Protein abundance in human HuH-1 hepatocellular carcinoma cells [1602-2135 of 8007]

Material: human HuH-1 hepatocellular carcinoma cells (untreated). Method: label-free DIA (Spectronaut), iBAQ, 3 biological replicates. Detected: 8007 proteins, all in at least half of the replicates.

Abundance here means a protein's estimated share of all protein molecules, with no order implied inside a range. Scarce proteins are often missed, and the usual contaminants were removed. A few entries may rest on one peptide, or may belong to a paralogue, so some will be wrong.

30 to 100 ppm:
Symbol	Description
AASDHPPT	L-aminoadipate-semialdehyde dehydrogenase-phosphopantetheinyl transferase
ABCC2	ATP-binding cassette sub-family C member 2
ABHD11	sn-1-specific diacylglycerol lipase ABHD11
ABI1	Abl interactor 1
ACACA	Acetyl-CoA carboxylase 1
ACADSB	Short/branched chain specific acyl-CoA dehydrogenase, mitochondrial
ADD1	Alpha-adducin
ADPRS	ADP-ribosylhydrolase ARH3
AFG2A	ATPase family gene 2 protein homolog A
AGA	N(4)-(beta-N-acetylglucosaminyl)-L-asparaginase
AGFG1	Arf-GAP domain and FG repeat-containing protein 1
AHCYL2	Adenosylhomocysteinase 3
AK3	GTP:AMP phosphotransferase AK3, mitochondrial
AK6	Adenylate kinase isoenzyme 6
AKR1C4	Aldo-keto reductase family 1 member C4
ALDH16A1	Aldehyde dehydrogenase family 16 member A1
ALKBH5	RNA demethylase ALKBH5
ANXA13	Annexin A13
AP1S1	AP-1 complex subunit sigma-1A
AP3M1	AP-3 complex subunit mu-1
APOE	Apolipoprotein E
ARFGAP2	ADP-ribosylation factor GTPase-activating protein 2
ARHGEF1	Rho guanine nucleotide exchange factor 1
ARL2	ADP-ribosylation factor-like protein 2
ARL8B	ADP-ribosylation factor-like protein 8B
ASF1A	Histone chaperone ASF1A
ASF1B	Histone chaperone ASF1B
ASGR1	Asialoglycoprotein receptor 1
ATG16L1	Autophagy-related protein 16-1
ATG3	Ubiquitin-like-conjugating enzyme ATG3
ATP2B1	Plasma membrane calcium-transporting ATPase 1
ATP5PF	ATP synthase peripheral stalk subunit F6, mitochondrial
ATP6AP2	Renin receptor
ATP6V1C1	V-type proton ATPase subunit C 1
ATP6V1E1	V-type proton ATPase subunit E 1
ATP6V1G1	V-type proton ATPase subunit G 1
BAIAP2L1	BAR/IMD domain-containing adapter protein 2-like 1
BCAS2	Pre-mRNA-splicing factor SPF27
BHMT2	S-methylmethionine--homocysteine S-methyltransferase BHMT2
BIN1	Myc box-dependent-interacting protein 1
BTF3L4	Transcription factor BTF3 homolog 4
BYSL	Bystin
C11orf54	Ester hydrolase C11orf54
C2orf72	Uncharacterized protein C2orf72
CAP2	Adenylyl cyclase-associated protein 2
CARM1	Histone-arginine methyltransferase CARM1
CARS1	Cysteine--tRNA ligase, cytoplasmic
CASK	Peripheral plasma membrane protein CASK
CAVIN1	Caveolae-associated protein 1
CBFB	Core-binding factor subunit beta
CCDC106	Coiled-coil domain-containing protein 106
CCDC25	Coiled-coil domain-containing protein 25
CCDC50	Coiled-coil domain-containing protein 50
CCDC86	Coiled-coil domain-containing protein 86
CCS	Copper chaperone for superoxide dismutase
CDC123	Translation initiation factor eIF2 assembly protein
CDC34	Ubiquitin-conjugating enzyme E2 R1
CDC73	Parafibromin
CEPT1	Choline/ethanolaminephosphotransferase 1
CHD4	Chromodomain-helicase-DNA-binding protein 4
CHERP	Calcium homeostasis endoplasmic reticulum protein
CHRAC1	Chromatin accessibility complex protein 1
CHTOP	Chromatin target of PRMT1 protein
CIAPIN1	Anamorsin
CIRBP	Cold-inducible RNA-binding protein
CISD1	CDGSH iron-sulfur domain-containing protein 1
CKAP4	Cytoskeleton-associated protein 4
CKAP5	Cytoskeleton-associated protein 5
CLIC4	Chloride intracellular channel protein 4
CLPB	Mitochondrial disaggregase
CLTB	Clathrin light chain B
CMC1	COX assembly mitochondrial protein homolog
CMSS1	Protein CMSS1
COA6	Cytochrome c oxidase assembly factor 6 homolog
COASY	Bifunctional coenzyme A synthase
COMT	Catechol O-methyltransferase
COPS3	COP9 signalosome complex subunit 3
COPS4	COP9 signalosome complex subunit 4
COPS5	COP9 signalosome complex subunit 5
COPS6	COP9 signalosome complex subunit 6
COX5A	Cytochrome c oxidase subunit 5A, mitochondrial
COX6B1	Cytochrome c oxidase subunit 6B1
COX7A2L	Cytochrome c oxidase subunit 7A2-like, mitochondrial
CRAT	Carnitine O-acetyltransferase
CSNK1A1	Casein kinase I isoform alpha
CSTF1	Cleavage stimulation factor subunit 1
CSTF2	Cleavage stimulation factor subunit 2
CTSZ	Cathepsin Z
CUL1	Cullin-1
CWC15	Spliceosome-associated protein CWC15 homolog
CYB5R1	NADH-cytochrome b5 reductase 1
CYFIP1	Cytoplasmic FMR1-interacting protein 1
CYP51A1	Lanosterol 14-alpha demethylase
DAB2	Disabled homolog 2
DCTN3	Dynactin subunit 3
DCTN4	Dynactin subunit 4
DDC	Aromatic-L-amino-acid decarboxylase
DDRGK1	DDRGK domain-containing protein 1
DDX23	Probable ATP-dependent RNA helicase DDX23
DDX47	Probable ATP-dependent RNA helicase DDX47
DDX52	Probable ATP-dependent RNA helicase DDX52
DDX54	ATP-dependent RNA helicase DDX54
DDX56	Probable ATP-dependent RNA helicase DDX56
DIAPH1	Protein diaphanous homolog 1
DIMT1	Dimethyladenosine transferase
DNAJC19	Mitochondrial import inner membrane translocase subunit TIM14
DNAJC2	DnaJ homolog subfamily C member 2
DOCK9	Dedicator of cytokinesis protein 9
DR1	Protein Dr1
DUSP3	Dual specificity protein phosphatase 3
DUSP9	Dual specificity protein phosphatase 9
DYNC1LI2	Cytoplasmic dynein 1 light intermediate chain 2
ECPAS	Proteasome adapter and scaffold protein ECM29
EEA1	Early endosome antigen 1
EFCAB13	EF-hand calcium-binding domain-containing protein 13
EHD3	EH domain-containing protein 3
EIF2B3	Translation initiation factor eIF2B subunit gamma
EIF2B4	Translation initiation factor eIF2B subunit delta
EMC2	ER membrane protein complex subunit 2
EPB41L1	Band 4.1-like protein 1
ERGIC1	Endoplasmic reticulum-Golgi intermediate compartment protein 1
ETHE1	Persulfide dioxygenase ETHE1, mitochondrial
EXOC7	Exocyst complex component 7
EXOSC10	Exosome complex component 10
EXOSC2	Exosome complex component RRP4
EXOSC3	Exosome complex component RRP40
EXOSC8	Exosome complex component RRP43
F11R	Junctional adhesion molecule A
FAF2	FAS-associated factor 2
FAHD1	Oxaloacetate tautomerase FAHD1, mitochondrial
FAHD2A	Oxaloacetate tautomerase FAHD2A, mitochondrial
FAM120A	Constitutive coactivator of PPAR-gamma-like protein 1
FAM136A	Protein FAM136A
FAM98A	Protein FAM98A
FAM98B	Protein FAM98B
FBXO22	F-box only protein 22
FDXR	NADPH:adrenodoxin oxidoreductase, mitochondrial
FIP1L1	Pre-mRNA 3'-end-processing factor FIP1
FIS1	Mitochondrial fission 1 protein
FLII	Protein flightless-1 homolog
FTL	Ferritin light chain
FTO	Alpha-ketoglutarate-dependent dioxygenase FTO
FTSJ3	pre-rRNA 2'-O-ribose RNA methyltransferase FTSJ3
GADD45GIP1	Large ribosomal subunit protein mL64
GAGE13	G antigen 13
GBA1	Lysosomal acid glucosylceramidase
GET4	Golgi to ER traffic protein 4 homolog
GFPT2	Glutamine--fructose-6-phosphate aminotransferase [isomerizing] 2
GIPC1	PDZ domain-containing protein GIPC1
GLS	Glutaminase kidney isoform, mitochondrial
GLUL	Glutamine synthetase
GMDS	GDP-mannose 4,6 dehydratase
GMPR2	GMP reductase 2
GNA11	Guanine nucleotide-binding protein subunit alpha-11
GNA13	Guanine nucleotide-binding protein subunit alpha-13
GNAI2	Guanine nucleotide-binding protein G(i) subunit alpha-2
GNAI3	Guanine nucleotide-binding protein G(i) subunit alpha-3
GNB1	Guanine nucleotide-binding protein G(I)/G(S)/G(T) subunit beta-1
GNE	Bifunctional UDP-N-acetylglucosamine 2-epimerase/N-acetylmannosamine kinase
GOLT1B	Vesicle transport protein GOT1B
GOSR1	Golgi SNAP receptor complex member 1
GOSR2	Golgi SNAP receptor complex member 2
GPAT3	Glycerol-3-phosphate acyltransferase 3
GPKOW	G-patch domain and KOW motifs-containing protein
GRSF1	G-rich sequence factor 1
GSDMD	Gasdermin-D
HARS2	Histidine--tRNA ligase, mitochondrial
HDGFL2	Hepatoma-derived growth factor-related protein 2
HDHD5	Haloacid dehalogenase-like hydrolase domain-containing 5
HEBP1	Heme-binding protein 1
HELLS	Lymphoid-specific helicase
HGH1	Protein HGH1 homolog
HGS	Hepatocyte growth factor-regulated tyrosine kinase substrate
HINT2	Adenosine 5'-monophosphoramidase HINT2
HIP1R	Huntingtin-interacting protein 1-related protein
HKDC1	Hexokinase HKDC1
HLA-C	HLA class I histocompatibility antigen, C alpha chain
HMGN4	High mobility group nucleosome-binding domain-containing protein 4
HP1BP3	Heterochromatin protein 1-binding protein 3
HSPA14	Heat shock 70 kDa protein 14
HYPK	Huntingtin-interacting protein K
IDH3G	Isocitrate dehydrogenase [NAD] subunit gamma, mitochondrial
IL18R1	Interleukin-18 receptor 1
ILKAP	Integrin-linked kinase-associated serine/threonine phosphatase 2C
IMP3	U3 small nucleolar ribonucleoprotein protein IMP3
IMUP	Immortalization up-regulated protein
IQGAP2	Ras GTPase-activating-like protein IQGAP2
IRAG2	Inositol 1,4,5-triphosphate receptor associated 2
IST1	IST1 homolog
ITGB1	Integrin beta-1
KHK	Ketohexokinase
KIFBP	KIF-binding protein
KRR1	KRR1 small subunit processome component homolog
L1RE1	LINE-1 retrotransposable element ORF1 protein
L3HYPDH	Trans-3-hydroxy-L-proline dehydratase
LAD1	Ladinin-1
LARP4	La-related protein 4
LAS1L	Ribosomal biogenesis protein LAS1L
LIMA1	LIM domain and actin-binding protein 1
LIN28B	Protein lin-28 homolog B
LIN7C	Protein lin-7 homolog C
LMCD1	LIM and cysteine-rich domains protein 1
LPP	Lipoma-preferred partner
LRPAP1	Alpha-2-macroglobulin receptor-associated protein
LRRC40	Leucine-rich repeat-containing protein 40
LSS	Lanosterol synthase
LYAR	Cell growth-regulating nucleolar protein
LYRM4	LYR motif-containing protein 4
LZIC	Protein LZIC
MAD2L1	Mitotic spindle assembly checkpoint protein MAD2A
MAGEA6	Melanoma-associated antigen 6
MAGED2	Melanoma-associated antigen D2
MAIP1	m-AAA protease-interacting protein 1, mitochondrial
MAL2	Protein MAL2
MAOA	Amine oxidase [flavin-containing] A
MAP2	Microtubule-associated protein 2
MAP2K1	Dual specificity mitogen-activated protein kinase kinase 1
MAP2K3	Dual specificity mitogen-activated protein kinase kinase 3
MAPK14	Mitogen-activated protein kinase 14
MAPRE2	Microtubule-associated protein RP/EB family member 2
MARCHF5	E3 ubiquitin-protein ligase MARCHF5
MARCKSL1	MARCKS-related protein
MAVS	Mitochondrial antiviral-signaling protein
MCCC1	Methylcrotonoyl-CoA carboxylase subunit alpha, mitochondrial
ME2	NAD-dependent malic enzyme, mitochondrial
MEMO1	Protein MEMO1
MESD	LRP chaperone MESD
METAP2	Methionine aminopeptidase 2
MID1IP1	Mid1-interacting protein 1
MIEF1	Mitochondrial ribosome and complex I assembly factor AltMIEF1
MIPEP	Mitochondrial intermediate peptidase
MKI67	Proliferation marker protein Ki-67
MMAB	Corrinoid adenosyltransferase MMAB
MOB1B	MOB kinase activator 1B
MOGS	Mannosyl-oligosaccharide glucosidase
MOV10	Helicase MOV-10
MPHOSPH6	M-phase phosphoprotein 6
MPI	Mannose-6-phosphate isomerase
MRE11	Double-strand break repair protein MRE11
MRPL1	Large ribosomal subunit protein uL1m
MRPL18	Large ribosomal subunit protein uL18m
MRPL19	Large ribosomal subunit protein bL19m
MRPL22	Large ribosomal subunit protein uL22m
MRPL34	Large ribosomal subunit protein bL34m
MRPL39	Large ribosomal subunit protein mL39
MRPL40	Large ribosomal subunit protein mL40
MRPL43	Large ribosomal subunit protein mL43
MRPL44	Large ribosomal subunit protein mL44
MRPL46	Large ribosomal subunit protein mL46
MRPL48	Large ribosomal subunit protein mL48
MRPL53	Large ribosomal subunit protein mL53
MRPL9	Large ribosomal subunit protein bL9m
MRPS11	Small ribosomal subunit protein uS11m
MRPS16	Small ribosomal subunit protein bS16m
MRPS18B	Small ribosomal subunit protein mS40
MRPS2	Small ribosomal subunit protein uS2m
MRPS25	Small ribosomal subunit protein mS25
MRPS33	Small ribosomal subunit protein mS33
MRPS35	Small ribosomal subunit protein mS35
MRPS9	Small ribosomal subunit protein uS9m
MSH2	DNA mismatch repair protein Msh2
MSH6	DNA mismatch repair protein Msh6
MTA2	Metastasis-associated protein MTA2
MTX2	Metaxin-2
MVP	Major vault protein
MYH14	Myosin-14
NAE1	NEDD8-activating enzyme E1 regulatory subunit
NAGK	N-acetyl-D-glucosamine kinase
NAPG	Gamma-soluble NSF attachment protein
NAT10	RNA cytidine acetyltransferase
NCLN	BOS complex subunit NCLN
NCOA5	Nuclear receptor coactivator 5
NDRG3	Protein NDRG3
NDUFA10	NADH dehydrogenase [ubiquinone] 1 alpha subcomplex subunit 10, mitochondrial
NDUFA2	NADH dehydrogenase [ubiquinone] 1 alpha subcomplex subunit 2
NDUFAB1	Acyl carrier protein, mitochondrial
NDUFAF3	NADH dehydrogenase [ubiquinone] 1 alpha subcomplex assembly factor 3
NDUFAF4	NADH dehydrogenase [ubiquinone] 1 alpha subcomplex assembly factor 4
NDUFB1	NADH dehydrogenase [ubiquinone] 1 beta subcomplex subunit 1
NDUFB11	NADH dehydrogenase [ubiquinone] 1 beta subcomplex subunit 11, mitochondrial
NDUFB3	NADH dehydrogenase [ubiquinone] 1 beta subcomplex subunit 3
NDUFB5	NADH dehydrogenase [ubiquinone] 1 beta subcomplex subunit 5, mitochondrial
NDUFB6	NADH dehydrogenase [ubiquinone] 1 beta subcomplex subunit 6
NDUFC2	NADH dehydrogenase [ubiquinone] 1 subunit C2
NDUFS6	NADH dehydrogenase [ubiquinone] iron-sulfur protein 6, mitochondrial
NDUFV2	NADH dehydrogenase [ubiquinone] flavoprotein 2, mitochondrial
NFS1	Cysteine desulfurase
NFYA	Nuclear transcription factor Y subunit alpha
NHERF2	Na(+)/H(+) exchange regulatory cofactor NHE-RF2
NIF3L1	NIF3-like protein 1
NIPSNAP3A	Protein NipSnap homolog 3A
NIT1	Deaminated glutathione amidase
NLE1	Notchless protein homolog 1
NME3	Nucleoside diphosphate kinase 3
NOB1	RNA-binding protein NOB1
NOC2L	Nucleolar complex protein 2 homolog
NOL6	Nucleolar protein 6
NOLC1	Nucleolar and coiled-body phosphoprotein 1
NOMO2	BOS complex subunit NOMO2
NOP53	Ribosome biogenesis protein NOP53
NPC2	NPC intracellular cholesterol transporter 2
NPLOC4	Nuclear protein localization protein 4 homolog
NRDC	Nardilysin
NT5C2	Cytosolic purine 5'-nucleotidase
NT5DC1	5'-nucleotidase domain-containing protein 1
NTMT1	N-terminal Xaa-Pro-Lys N-methyltransferase 1
NTPCR	Cancer-related nucleoside-triphosphatase
NUDT16	U8 snoRNA-decapping enzyme
NUDT19	Acyl-coenzyme A diphosphatase NUDT19
NUDT2	Bis(5'-nucleosyl)-tetraphosphatase [asymmetrical]
NUDT3	Diphosphoinositol polyphosphate phosphohydrolase 1
NUFIP2	FMR1-interacting protein NUFIP2
NUMA1	Nuclear mitotic apparatus protein 1
NUP153	Nuclear pore complex protein Nup153
NUP62	Nuclear pore glycoprotein p62
NXF1	Nuclear RNA export factor 1
OGFR	Opioid growth factor receptor
OGT	UDP-N-acetylglucosamine--peptide N-acetylglucosaminyltransferase 110 kDa subunit
OPA1	Dynamin-like GTPase OPA1, mitochondrial
OSBP	Oxysterol-binding protein 1
OSGEP	tRNA N6-adenosine threonylcarbamoyltransferase
OVCA2	Esterase OVCA2
OXA1L	Mitochondrial inner membrane protein OXA1L
OXSR1	Serine/threonine-protein kinase OSR1
PAH	Phenylalanine-4-hydroxylase
PAIP1	Polyadenylate-binding protein-interacting protein 1
PAK1IP1	p21-activated protein kinase-interacting protein 1
PALLD	Palladin
PARD6B	Partitioning defective 6 homolog beta
PBDC1	Protein PBDC1
PCYOX1	Prenylcysteine oxidase 1
PCYT2	Ethanolamine-phosphate cytidylyltransferase
PDCD11	Protein RRP5 homolog
PDCD2L	Programmed cell death protein 2-like
PDCL3	Phosducin-like protein 3
PDXDC1	Pyridoxal-dependent decarboxylase domain-containing protein 1
PDXK	Pyridoxal kinase
PEF1	Peflin
PELP1	Proline-, glutamic acid- and leucine-rich protein 1
PES1	Pescadillo homolog
PFDN5	Prefoldin subunit 5
PGM2	Phosphopentomutase
PHF5A	PHD finger-like domain-containing protein 5A
PICALM	Phosphatidylinositol-binding clathrin assembly protein
PIR	Pirin
PITPNA	Phosphatidylinositol transfer protein alpha isoform
PLIN2	Perilipin-2
PLS1	Plastin-1
PMM2	Phosphomannomutase 2
PMPCA	Mitochondrial-processing peptidase subunit alpha
PMPCB	Mitochondrial-processing peptidase subunit beta
PNO1	RNA-binding protein PNO1
POF1B	Protein POF1B
POFUT1	GDP-fucose protein O-fucosyltransferase 1
POLDIP3	Polymerase delta-interacting protein 3
POLE3	DNA polymerase epsilon subunit 3
POLR1C	DNA-directed RNA polymerases I and III subunit RPAC1
POLR2B	DNA-directed RNA polymerase II subunit RPB2
POLR2E	DNA-directed RNA polymerases I, II, and III subunit RPABC1
POLR2H	DNA-directed RNA polymerases I, II, and III subunit RPABC3
POP1	Ribonucleases P/MRP protein subunit POP1
PPAT	Amidophosphoribosyltransferase
PPID	Peptidyl-prolyl cis-trans isomerase D
PPM1A	Protein phosphatase 1A
PPP1R14B	Protein phosphatase 1 regulatory subunit 14B
PPP1R7	Protein phosphatase 1 regulatory subunit 7
PPP2R2A	Serine/threonine-protein phosphatase 2A 55 kDa regulatory subunit B alpha isoform
PPP4C	Serine/threonine-protein phosphatase 4 catalytic subunit
PPP6C	Serine/threonine-protein phosphatase 6 catalytic subunit
PREP	Prolyl endopeptidase
PRKRA	Interferon-inducible double-stranded RNA-dependent protein kinase activator A
PRPF3	U4/U6 small nuclear ribonucleoprotein Prp3
PRPF31	U4/U6 small nuclear ribonucleoprotein Prp31
PRPF4	U4/U6 small nuclear ribonucleoprotein Prp4
PRPF40A	Pre-mRNA-processing factor 40 homolog A
PRPSAP1	Phosphoribosyl pyrophosphate synthase-associated protein 1
PRR15	Proline-rich protein 15
PSMG2	Proteasome assembly chaperone 2
PTCD3	Small ribosomal subunit protein mS39
PTK2	Focal adhesion kinase 1
PYCR1	Pyrroline-5-carboxylate reductase 1, mitochondrial
QKI	KH domain-containing RNA-binding protein QKI
QNG1	Queuosine 5'-phosphate N-glycosylase/hydrolase
RAB13	Ras-related protein Rab-13
RAB35	Ras-related protein Rab-35
RAB43	Ras-related protein Rab-43
RABIF	Guanine nucleotide exchange factor MSS4
RABL6	Rab-like protein 6
RAD50	DNA repair protein RAD50
RALA	Ras-related protein Ral-A
RANBP3	Ran-binding protein 3
RAP1A	Ras-related protein Rap-1A
RBBP7	Histone-binding protein RBBP7
RBBP9	Serine hydrolase RBBP9
RBM10	RNA-binding protein 10
RBM17	Splicing factor 45
RBM25	RNA-binding protein 25
RBM28	RNA-binding protein 28
RBM42	RNA-binding protein 42
RBM47	RNA-binding protein 47
RDH11	Retinol dehydrogenase 11
RFC2	Replication factor C subunit 2
RFC3	Replication factor C subunit 3
RHOC	Rho-related GTP-binding protein RhoC
RHOG	Rho-related GTP-binding protein RhoG
RMDN3	Regulator of microtubule dynamics protein 3
RNMT	mRNA cap guanine-N(7) methyltransferase
RP2	Protein XRP2
RPF2	Ribosome production factor 2 homolog
RPP30	Ribonuclease P protein subunit p30
RPS19BP1	Active regulator of SIRT1
RRAS	Ras-related protein R-Ras
RRAS2	Ras-related protein R-Ras2
RRP12	RRP12-like protein
RRP15	RRP15-like protein
RSL24D1	Probable ribosome biogenesis protein RLP24
SAFB	Scaffold attachment factor B1
SAMM50	Sorting and assembly machinery component 50 homolog
SART1	U4/U6.U5 tri-snRNP-associated protein 1
SART3	Spliceosome associated factor 3, U4/U6 recycling protein
SCAMP2	Secretory carrier-associated membrane protein 2
SCAMP4	Secretory carrier-associated membrane protein 4
SCD	Stearoyl-CoA desaturase
SCRN1	Secernin-1
SDCBP	Syntenin-1
SEC24A	Protein transport protein Sec24A
SEC61A1	Protein transport protein Sec61 subunit alpha isoform 1
SEC63	Translocation protein SEC63 homolog
SERPINB8	Serpin B8
SERPINB9	Serpin B9
SF3B4	Splicing factor 3B subunit 4
SKIC8	Superkiller complex protein 8
SLC25A18	Mitochondrial glutamate carrier 2
SLC25A20	Mitochondrial carnitine/acylcarnitine carrier protein
SLC2A1	Solute carrier family 2, facilitated glucose transporter member 1
SLC35A4	SLC35A4 upstream open reading frame protein
SLK	STE20-like serine/threonine-protein kinase
SLX9	Ribosome biogenesis protein SLX9 homolog
SMAP	Small acidic protein
SMAP1	Stromal membrane-associated protein 1
SMARCC1	SWI/SNF complex subunit SMARCC1
SMC1A	Structural maintenance of chromosomes protein 1A
SMC3	Structural maintenance of chromosomes protein 3
SMC4	Structural maintenance of chromosomes protein 4
SMNDC1	Survival of motor neuron-related-splicing factor 30
SNAP23	Synaptosomal-associated protein 23
SNRNP27	U4/U6.U5 small nuclear ribonucleoprotein 27 kDa protein
SNX1	Sorting nexin-1
SNX6	Sorting nexin-6
SPATS2L	SPATS2-like protein
SPCS3	Signal peptidase complex subunit 3
SPTLC1	Serine palmitoyltransferase 1
SRP19	Signal recognition particle 19 kDa protein
SRPRA	Signal recognition particle receptor subunit alpha
STAT3	Signal transducer and activator of transcription 3
STIM1	Stromal interaction molecule 1
STK24	Serine/threonine-protein kinase 24
STT3B	Dolichyl-diphosphooligosaccharide--protein glycosyltransferase subunit STT3B
STX7	Syntaxin-7
SULT1B1	Sulfotransferase 1B1
SUMF2	Inactive C-alpha-formylglycine-generating enzyme 2
SUPT4H1	Transcription elongation factor SPT4
SUPT5H	Transcription elongation factor SPT5
SVBP	Small vasohibin-binding protein
SYPL1	Synaptophysin-like protein 1
TBC1D15	TBC1 domain family member 15
TCAF1	TRPM8 channel-associated factor 1
TECR	Very-long-chain enoyl-CoA reductase
TEX30	Testis-expressed protein 30
TFB2M	Dimethyladenosine transferase 2, mitochondrial
THOC6	THO complex subunit 6
TIMM23	Mitochondrial import inner membrane translocase subunit Tim23
TIMM9	Mitochondrial import inner membrane translocase subunit Tim9
TK1	Thymidine kinase, cytosolic
TKFC	Triokinase/FMN cyclase
TM9SF3	Transmembrane 9 superfamily member 3
TM9SF4	Transmembrane 9 superfamily member 4
TMEM11	Transmembrane protein 11, mitochondrial
TMSB4X	Thymosin beta-4
TOLLIP	Toll-interacting protein
TOMM20	Mitochondrial import receptor subunit TOM20 homolog
TOMM5	Mitochondrial import receptor subunit TOM5 homolog
TOP2A	DNA topoisomerase 2-alpha
TPD52	Tumor protein D52
TPM1	Tropomyosin alpha-1 chain
TPP1	Tripeptidyl-peptidase 1
TPR	Nucleoprotein TPR
TRA2A	Transformer-2 protein homolog alpha
TRAPPC1	Trafficking protein particle complex subunit 1
TRAPPC4	Trafficking protein particle complex subunit 4
TRIM11	E3 ubiquitin-protein ligase TRIM11
TRIM16	Tripartite motif-containing protein 16
TRIP13	Pachytene checkpoint protein 2 homolog
TRIP6	Thyroid receptor-interacting protein 6
TSNAX	Translin-associated protein X
TUBB4A	Tubulin beta-4A chain
TUBG1	Tubulin gamma-1 chain
UAP1	UDP-N-acetylhexosamine pyrophosphorylase
UBA5	Ubiquitin-like modifier-activating enzyme 5
UBE2A	Ubiquitin-conjugating enzyme E2 A
UBE2E3	Ubiquitin-conjugating enzyme E2 E3
UBE2G1	Ubiquitin-conjugating enzyme E2 G1
UBE2S	Ubiquitin-conjugating enzyme E2 S
UBL4A	Ubiquitin-like protein 4A
UBXN7	UBX domain-containing protein 7
UCHL5	Ubiquitin carboxyl-terminal hydrolase isozyme L5
UFL1	E3 UFM1-protein ligase 1
UGGT1	UDP-glucose:glycoprotein glucosyltransferase 1
UNC45A	Protein unc-45 homolog A
UQCC2	Ubiquinol-cytochrome c reductase complex assembly factor 2
UQCRH	Cytochrome b-c1 complex subunit 6, mitochondrial
USP15	Ubiquitin carboxyl-terminal hydrolase 15
USP7	Ubiquitin carboxyl-terminal hydrolase 7
USP9X	Ubiquitin carboxyl-terminal hydrolase 9X
UTP14A	U3 small nucleolar RNA-associated protein 14 homolog A
VAMP3	Vesicle-associated membrane protein 3
VPS25	Vacuolar protein-sorting-associated protein 25
VPS4B	Vacuolar protein sorting-associated protein 4B
VRK1	Serine/threonine-protein kinase VRK1
VSIG1	V-set and immunoglobulin domain-containing protein 1
WBP2	WW domain-binding protein 2
WDR12	Ribosome biogenesis protein WDR12
WDR18	WD repeat-containing protein 18
WDR5	WD repeat-containing protein 5
XPO5	Exportin-5
XPOT	Exportin-T
YES1	Tyrosine-protein kinase Yes
YKT6	Synaptobrevin homolog YKT6
YRDC	Threonylcarbamoyl-AMP synthase
YTHDF3	YTH domain-containing family protein 3
ZFR	Zinc finger RNA-binding protein
ZNF326	DBIRD complex subunit ZNF326
ZNF444	Zinc finger protein 444
ZRANB2	Zinc finger Ran-binding domain-containing protein 2